# TNK1 – Non-receptor tyrosine-protein kinase TNK1, Homo sapiens [Q13470]

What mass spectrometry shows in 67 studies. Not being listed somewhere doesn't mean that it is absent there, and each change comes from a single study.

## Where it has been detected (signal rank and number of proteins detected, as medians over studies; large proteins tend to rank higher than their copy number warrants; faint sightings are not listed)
22Rv1 cells — #2800 of 7300 (1 study)
BT-20 cells — #3600 of 8100 (1 study)
2-cell embryo — #3200 of 6100 (1 study)
colorectal cancer organoids — #3400 of 6400 (1 study)
Hs 578T cells — #3200 of 5500 (1 study)
Merkel cell carcinoma xenograft tumor (Homo sapiens with Mus musculus) — #4600 of 11000 (1 study)
OECM-1 cells — #3700 of 6700 (1 study)
germinal vesicle oocytes — #3500 of 6000 (1 study)
MDA-MB-468 cells — #4300 of 8200 (2 studies, 3400 to 5100)
blastocyst — #3600 of 5800 (1 study)
HCT116 cells — #4200 of 7800 (7 studies, 3800 to 5600)
SW620 cells — #3900 of 6500 (1 study)
BT-474 cells — #3800 of 6100 (3 studies, 3200 to 6200)
A-498 cells — #4200 of 7400 (1 study)
jejunal enterocytes — #3900 of 6200 (1 study)
Mast97 cells — #4700 of 8700 (1 study)
bronchial epithelial cells — #3700 of 5500 (1 study)
MDA-MB-231 cells — #4300 of 7500 (2 studies, 3400 to 5300)
SW480 cells — #4700 of 8500 (3 studies, 3000 to 4900)
PANC-1 cells — #4700 of 8500 (2 studies, 4600 to 4900)
HaCaT cells (Homo sapiens with Human alphaherpesvirus 1) — #4200 of 6600 (1 study)
HaCaT cells — #4700 of 8400 (3 studies, 3700 to 6300)
induced pluripotent stem cells — #4600 of 8000 (2 studies, 4000 to 5300)
T47D cells — #4100 of 6200 (2 studies, 3600 to 4600)
MAST109 cells — #4900 of 8700 (1 study)
LNCaP AI cells — #4300 of 6700 (1 study)
NCI-H660 cells — #5200 of 9500 (1 study)
SH-SY5Y cells — #5000 of 8700 (1 study)
GP2d cells — #4200 of 6200 (1 study)
organotypic epidermis — #4400 of 6700 (1 study)
KCNR cells — #5000 of 8700 (1 study)
MCF-7 cells — #4400 of 6400 (6 studies, 2700 to 4700)
SNU-C5 cells (Homo sapiens with Escherichia coli) — #5300 of 9100 (1 study)
jejunal enteroids — #4500 of 6700 (1 study)
SNU-C5 cells — #5100 of 8000 (1 study)
LS180 cells — #6000 of 11000 (1 study)
OV81.2 cells — #4900 of 7200 (1 study)
urothelial cells — #5100 of 7500 (1 study)
articular chondrocytes — #5000 of 7200 (1 study)
prostate cancer cells — #5800 of 9600 (1 study)
DLD-1 cells — #5600 of 8900 (3 studies, 2600 to 6100)
Huh7 cells — #6200 of 11000 (1 study)
urothelial cells (Homo sapiens with BK polyomavirus) — #5200 of 7500 (1 study)
HT-29 cells — #5200 of 7500 (1 study)
PC-3 cells — #5700 of 9000 (1 study)
MCF10A cells — #5700 of 8400 (2 studies, 4900 to 6500)
SW1463 cells — #5800 of 8600 (1 study)
LNCaP cells — #5900 of 8800 (1 study)
D283 Med cells — #6200 of 9600 (1 study)
1321N1 cells — #6900 of 11000 (1 study)
SK-MEL-28 cells — #7000 of 11000 (1 study)
HEK293 cells — #7100 of 11000 (1 study)

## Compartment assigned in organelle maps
cytosol — NCI-H727 cells

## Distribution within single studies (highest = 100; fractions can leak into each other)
breast cancer cell lines 100, large intestine cancer cell lines 96, stomach cancer cell lines 83, prostate cancer cell lines 82, down to skin cancer cell lines 43

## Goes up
extracellular vesicles isolated from human amniotic fluid | term vs second trimester gestation | 5.2x (n=6)
human HCT116 colorectal cancer cells | BRG1 knockout after 8 months vs early time point | 1.4x (n=2)
human induced pluripotent stem cells differentiated into keratinocytes in culture | day 17 of differentiation vs day 0 | 1.5x (n=5)
human Ff-I01 iPSCs differentiated into hepatocyte-like cells in 2D culture | day 7 of differentiation vs day 0 iPSCs | 2x (n=3)
human Ff-I01 iPSCs differentiated into hepatocyte-like cells in 2D culture | day 9 of differentiation vs day 0 iPSCs | 1.9x (n=3)

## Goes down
embryoid bodies differentiated from human H9 embryonic stem cells vs human H9 embryonic stem cells | embryoid body differentiation vs undifferentiated stem cells | 1.7x (n=3)
human Hep3B hepatoma cells with endogenous PNPLA3 (HiBiT-tagged) | PNPLA3-I148M vs wild-type PNPLA3 | 1.3x (n=8)
H9 human embryonic stem cells differentiating into induced neurons by NGN2 induction | day 1 vs day 0 of neuronal differentiation | 1.6x (n=2)
H9 human embryonic stem cells differentiating into induced neurons by NGN2 induction | day 2 vs day 0 of neuronal differentiation | 3.2x (n=2)
H9 human embryonic stem cells differentiating into induced neurons by NGN2 induction | day 4 vs day 0 of neuronal differentiation | 9.9x (n=2)
H9 human embryonic stem cells differentiating into induced neurons by NGN2 induction | day 6 vs day 0 of neuronal differentiation | 13x (n=2); this study has 3 more such comparisons
human KOLF2.1J iPSCs differentiated into neurons in culture | day 3 of neuronal differentiation vs undifferentiated iPSCs | quantified only in day 0 (n=5)
human KOLF2.1J iPSCs differentiated into neurons in culture | day 7 of neuronal differentiation vs undifferentiated iPSCs | quantified only in day 0 (n=5)
human KOLF2.1J iPSCs differentiated into neurons in culture | day 14 of neuronal differentiation vs undifferentiated iPSCs | quantified only in day 0 (n=5)
human KOLF2.1J iPSCs differentiated into neurons in culture | day 21 of neuronal differentiation vs undifferentiated iPSCs | quantified only in day 0 (n=5)
human KOLF2.1J iPSCs differentiated into neurons in culture | day 28 of neuronal differentiation vs undifferentiated iPSCs | quantified only in day 0 (n=5)
human JMSU1 bladder cancer cells | erdafitinib-resistant vs parental | 1.7x (n=3)
human LNCaP prostate cancer cells vs human RWPE-1 benign prostate epithelial cells | LNCaP prostate cancer cells vs benign RWPE-1 cells, both in MEM | 2.2x (n=3)
human LNCaP cells | compound T (48 h) vs DMSO | 2.1x (n=3)
human MCF7 breast cancer cells | STARD7 shRNA knockdown vs control shRNA | 1.6x (n=3)
human MDA-MB-231 breast cancer cells | WEHI-092 (10 µM, 24 h) vs DMSO | 1.6x (n=5)
human MDA-MB-231 breast cancer cells | WEHI-092 (24 h) vs DMSO | 1.6x (n=5)
primary human hepatocytes in culture | diclofenac (6 h) vs untreated | 1.5x (n=3)

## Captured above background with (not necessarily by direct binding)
anti-HA pull-downs from human cultured cells arrested in mitosis with nocodazole and treated with BI-2536 | PLK1-3HA pull-down vs control pull-down | 12x (n=6)
streptavidin pull-downs from human HCT116 cells | ZC3H4-TurboID pull-down vs wild-type control pull-down | 9.1x (n=5)
anti-GFP pull-downs from human HEK293 cells | GFP-NRBP1 pull-down vs wild-type cells (no GFP), untreated | quantified only in GFP-NRBP1 untreated (n=5, technical repeats)
anti-GFP pull-downs from human HEK293 cells | GFP-NRBP1 pull-down vs wild-type cells (no GFP), both treated with 0.5 M sorbitol for 30 min | quantified only in GFP-NRBP1 sorbitol (n=5, technical repeats)

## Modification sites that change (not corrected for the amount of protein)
S468 phosphorylation (Q13470): human BT-474 cells | 10% serum (10 min) vs untreated | 11x higher (n=4)
S468 phosphorylation (Q13470): human HaCaT cells | 10% serum (10 min) vs untreated | 2.7x lower (n=4)
S502 phosphorylation (Q13470): human OVCAR5 ovarian cancer cells | cisplatin for 24 h vs untreated, V5 control cells | 1.9x higher (n=4)
S502 phosphorylation (Q13470): human pluripotent stem cells differentiating into cerebral organoids | 4 days vs 0 min of differentiation | 1.9x lower (n=4)
S502 phosphorylation (Q13470): human pluripotent stem cells differentiating into cerebral organoids | 8 days vs 0 min of differentiation | 2.3x lower (n=4)
S519 phosphorylation (Q13470): human OVCAR5 ovarian cancer cells | cisplatin for 24 h vs untreated, V5-CT45 cells | quantified only in CT45 cisplatin 24h (n=4)
S96 phosphorylation (Q13470): human pluripotent stem cells differentiating into cerebral organoids | 4 days vs 0 min of differentiation | 2x lower (n=4)
S96 phosphorylation (Q13470): human pluripotent stem cells differentiating into cerebral organoids | 8 days vs 0 min of differentiation | 2.3x lower (n=4)
S96 phosphorylation (Q13470): human SW-480 colorectal adenocarcinoma cells | LB-100 (4 µM, 12 h) vs untreated | 2.2x higher (n=4)
T458 phosphorylation (Q13470): human DLD-1 cells | 10% serum (10 min) vs untreated | 3.6x lower (n=4)